Hdac1l – Histone deacetylase 1 in Rattus norvegicus

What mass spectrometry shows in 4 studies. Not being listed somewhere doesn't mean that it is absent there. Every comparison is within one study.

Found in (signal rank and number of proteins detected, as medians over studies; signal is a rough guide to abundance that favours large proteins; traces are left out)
  R28 cells: no. 1900 of 4200 (1 study)
  PC12 cells: no. 1800 of 3600 (1 study)
  heart left ventricle: no. 2100 of 3600 (2 studies, 2000 to 2200)